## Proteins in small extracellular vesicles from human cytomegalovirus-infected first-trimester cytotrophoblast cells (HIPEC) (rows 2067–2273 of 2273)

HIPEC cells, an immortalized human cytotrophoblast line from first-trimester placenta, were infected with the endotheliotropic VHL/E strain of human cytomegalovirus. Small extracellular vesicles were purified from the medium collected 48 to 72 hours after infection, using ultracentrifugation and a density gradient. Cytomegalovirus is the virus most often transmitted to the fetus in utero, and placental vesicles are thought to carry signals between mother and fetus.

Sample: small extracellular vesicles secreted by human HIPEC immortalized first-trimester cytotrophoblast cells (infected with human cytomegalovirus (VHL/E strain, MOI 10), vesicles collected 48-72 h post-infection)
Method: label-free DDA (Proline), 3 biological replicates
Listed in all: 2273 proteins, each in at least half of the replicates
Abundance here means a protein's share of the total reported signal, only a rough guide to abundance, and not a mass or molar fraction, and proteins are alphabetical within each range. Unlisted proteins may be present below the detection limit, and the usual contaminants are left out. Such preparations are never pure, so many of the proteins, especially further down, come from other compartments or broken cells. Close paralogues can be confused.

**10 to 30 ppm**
CAT [annotated in: peroxisome]
CCDC80 [annotated in: secreted and extracellular space]
CDK5 [annotated in: cytoplasm and nucleus]
CNN2
COBLL1
CST4 [annotated in: secreted]
CSTF2 [annotated in: nucleus]
CTR9 [annotated in: nucleus]
EEFSEC [annotated in: cytoplasm and nucleus]
FLRT2 [annotated in: cell membrane and endoplasmic reticulum]
GMDS
HBS1L [annotated in: cytoplasm]
HOOK3 [annotated in: cytoplasm and cytoskeleton]
HSPA1L
IDH3G [annotated in: mitochondrion]
IFT57 [annotated in: cell projection and cilium]
MED30 [annotated in: nucleus]
NCAPD2 [annotated in: nucleus and cytoplasm]
NCAPG [annotated in: nucleus and cytoplasm]
PGAM5 [annotated in: mitochondrion]
QBK84320.1, envelope glycoprotein H from Human betaherpesvirus 5
RANBP3 [annotated in: cytoplasm and nucleus]
SLC25A11 [annotated in: mitochondrion]
SMAD5 [annotated in: cytoplasm and nucleus]
TBC1D13 [annotated in: membrane and cytoplasm]
TBK1 [annotated in: cytoplasm]
TMEM106B [annotated in: late endosome membrane and lysosome]
TOMM22 [annotated in: mitochondrion]
TRAPPC5 [annotated in: Golgi and endoplasmic reticulum]
TTC30A
UBE2O [annotated in: cytoplasm and nucleus]
UL37 from Human betaherpesvirus 5
WDFY1 [annotated in: early endosome]
ZPR1 [annotated in: nucleus and nucleolus]
ZZEF1

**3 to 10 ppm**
ABHD17B [annotated in: cell membrane and recycling endosome membrane]
ACAD9 [annotated in: mitochondrion]
ADCY6 [annotated in: cell membrane and cell projection]
AIFM1 [annotated in: mitochondrion and cytoplasm]
ALDH1L2 [annotated in: mitochondrion]
ANAPC4 [annotated in: nucleus]
ANKIB1
ARF3 [annotated in: Golgi and cytoplasm]
ARFGEF3 [annotated in: cytoplasm and cytoplasmic vesicle]
ARMC8 [annotated in: nucleus and cytoplasm]
ATAD3A [annotated in: mitochondrion]
BLK [annotated in: cell membrane]
BYSL [annotated in: cytoplasm and nucleus]
C10orf76
CAPNS2 [annotated in: cytoplasm and cell membrane]
CBFB [annotated in: nucleus]
CDC42BPA [annotated in: cytoplasm and cell projection]
CDK14 [annotated in: cell membrane and cytoplasm]
CHMP7 [annotated in: cytoplasm and nucleus]
COL14A1 [annotated in: secreted and extracellular space]
COMP [annotated in: secreted and extracellular space]
COPS7A [annotated in: cytoplasm and nucleus]
CSNK1D [annotated in: cytoplasm and nucleus]
CSNK1E [annotated in: cytoplasm and nucleus]
CSNK1G1 [annotated in: cytoplasm]
DDX23 [annotated in: nucleus and chromosome]
DIP2A [annotated in: cell membrane and mitochondrion]
DNAJC11 [annotated in: mitochondrion]
DOCK7 [annotated in: cell projection and axon]
DPY30 [annotated in: nucleus and Golgi]
DTD1 [annotated in: nucleus and cytoplasm]
EPS8L2 [annotated in: cytoplasm and cell projection]
FANCI [annotated in: nucleus and cytoplasm]
FBLIM1 [annotated in: cell junction and focal adhesion]
FBXW11 [annotated in: cytoplasm and nucleus]
FGFRL1 [annotated in: membrane]
FMNL2 [annotated in: cytoplasm]
GATAD2B [annotated in: nucleus and chromosome]
GBF1 [annotated in: Golgi and endoplasmic reticulum]
GGCT
GIT1 [annotated in: cytoplasm and synapse]
GLI3 [annotated in: nucleus and cytoplasm]
GNAZ [annotated in: membrane]
GRB10 [annotated in: cytoplasm]
GSK3A
HADH [annotated in: mitochondrion]
HEATR1 [annotated in: nucleus and nucleolus]
HPCA [annotated in: cytoplasm and cytosol]
IPO13 [annotated in: cytoplasm and nucleus]
KIDINS220 [annotated in: membrane and late endosome]
KIF16B [annotated in: cytoplasm and cytoskeleton]
KIF4B [annotated in: nucleus and cytoplasm]
KIF7 [annotated in: cell projection and cilium]
LAMTOR2 [annotated in: late endosome membrane and lysosome]
LIX1L
LUC7L3 [annotated in: nucleus]
MAPK8 [annotated in: cytoplasm and nucleus]
MSH2 [annotated in: nucleus and chromosome]
MSH6 [annotated in: nucleus and chromosome]
MTMR2 [annotated in: cytoplasm and early endosome membrane]
MTOR [annotated in: lysosome and endoplasmic reticulum]
MYD88 [annotated in: cytoplasm and nucleus]
MYO9B [annotated in: cytoplasm and cell cortex]
NCAPD3 [annotated in: nucleus]
NOTCH3 [annotated in: cell membrane and nucleus]
OGDHL [annotated in: mitochondrion]
OGT [annotated in: nucleus and cytoplasm]
PABPC4L
PELO [annotated in: cytoplasm]
PGAM4
PGP
PIP4K2B [annotated in: endoplasmic reticulum and cell membrane]
PLS1 [annotated in: cytoplasm and cell projection]
PLXNB1 [annotated in: cell membrane and secreted]
PPM1B [annotated in: cytoplasm and cytosol]
PPP1R8 [annotated in: nucleus and cytoplasm]
PRKACB [annotated in: cytoplasm and cell membrane]
PRKAR2B [annotated in: cytoplasm and cell membrane]
PRKD1 [annotated in: cytoplasm and cell membrane]
PTPRC [annotated in: cell membrane and membrane raft]
PTPRD [annotated in: membrane]
PTPRK [annotated in: cell junction and adherens junction]
PTRH2 [annotated in: mitochondrion]
QBK84305.1, regulatory protein IE2 from Human betaherpesvirus 5
QBK84349.1, DNA polymerase processivity subunit from Human betaherpesvirus 5
RAB29 [annotated in: cell membrane and cytoplasm]
RAD50 [annotated in: nucleus and chromosome]
RAP2A [annotated in: midbody and cell projection]
RASA3 [annotated in: cell membrane]
RBM12 [annotated in: nucleus]
RBM14 [annotated in: nucleus and nucleolus]
RCN1 [annotated in: endoplasmic reticulum]
RFK [annotated in: cytoplasm]
RHBDF1 [annotated in: endoplasmic reticulum and Golgi]
RHOT1 [annotated in: mitochondrion]
RNF20 [annotated in: nucleus]
RNF31 [annotated in: cytoplasm]
ROCK1 [annotated in: cytoplasm and cytoskeleton]
RPRD1B [annotated in: nucleus]
SAE1 [annotated in: nucleus]
SBF1 [annotated in: cytoplasm and perinuclear region]
SCP2
SEC61A2 [annotated in: endoplasmic reticulum]
SGPL1 [annotated in: endoplasmic reticulum]
SLC33A1 [annotated in: endoplasmic reticulum]
SLITRK6 [annotated in: cell membrane]
SMARCA4 [annotated in: nucleus]
SMARCC2 [annotated in: nucleus]
SNX12 [annotated in: membrane]
SPNS1 [annotated in: lysosome and mitochondrion]
SPTLC2 [annotated in: endoplasmic reticulum]
SRGAP1
SUN2 [annotated in: nucleus and endosome membrane]
SYMPK [annotated in: cytoplasm and cytoskeleton]
TAF15 [annotated in: nucleus and cytoplasm]
TEX10 [annotated in: nucleus and nucleoplasm]
TIA1 [annotated in: nucleus and cytoplasm]
TMEM14C [annotated in: mitochondrion]
TMEM245 [annotated in: membrane]
TRIM32 [annotated in: cytoplasm and mitochondrion]
TTC7A [annotated in: cytoplasm and cell membrane]
TUBB4A [annotated in: cytoplasm and cytoskeleton]
TUBGCP3 [annotated in: cytoplasm and cytoskeleton]
UBA5 [annotated in: cytoplasm and nucleus]
UBASH3B [annotated in: cytoplasm and nucleus]
UBE2D1 [annotated in: cytoplasm]
UBE2D2
UBE4B [annotated in: cytoplasm and nucleus]
UBTD2 [annotated in: cytoplasm]
UBXN1 [annotated in: cytoplasm]
UFC1
UL35 from Human betaherpesvirus 5
UNC5B [annotated in: cell membrane and membrane raft]
USP39
VIRMA [annotated in: nucleus and nucleoplasm]
VPS33A [annotated in: cytoplasmic vesicle and late endosome membrane]
WDR20 [annotated in: cytoplasm and nucleus]
WDR48 [annotated in: nucleus and cytoplasm]
WNT5A [annotated in: secreted and extracellular space]
XPO5 [annotated in: nucleus and cytoplasm]
XPO7 [annotated in: cytoplasm and nucleus]
YTHDF3 [annotated in: cytoplasm and cytosol]
ZYX [annotated in: cytoplasm and cytoskeleton]

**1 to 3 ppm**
ABRAXAS2 [annotated in: cytoplasm and nucleus]
ACSF2 [annotated in: mitochondrion]
ACTA2 [annotated in: cytoplasm and cytoskeleton]
CHD3 [annotated in: nucleus and pml body]
CUL4B [annotated in: cytoplasm and nucleus]
DAAM1 [annotated in: cytoplasm and cytoskeleton]
DDX42 [annotated in: cytoplasm and nucleus]
ENOPH1 [annotated in: cytoplasm and nucleus]
FAS [annotated in: cell membrane and membrane raft]
H2AC18 [annotated in: nucleus and chromosome]
HSPB7 [annotated in: cytoplasm and nucleus]
KIF13B [annotated in: cytoplasm and cytoskeleton]
KLC2 [annotated in: cytoplasm and cytoskeleton]
KLC4 [annotated in: cytoplasm and cytoskeleton]
MFN2 [annotated in: mitochondrion]
NIPSNAP2 [annotated in: mitochondrion]
PCBD1 [annotated in: cytoplasm and nucleus]
PRKAA2 [annotated in: cytoplasm and nucleus]
PYGL [annotated in: cytoplasm and cytosol]
QBK84317.1, tegument protein TRS1 from Human betaherpesvirus 5
RHOQ [annotated in: cytoplasm and cell membrane]
SMARCC1 [annotated in: nucleus and cytoplasm]
SPATA5
STK36 [annotated in: cytoplasm and nucleus]
TARS3 [annotated in: cytoplasm and nucleus]
TLK1 [annotated in: nucleus]
UBR5 [annotated in: nucleus and cytoplasm]
ZSWIM8 [annotated in: cytoplasm and cytosol]

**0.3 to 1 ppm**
FYN [annotated in: cytoplasm and nucleus]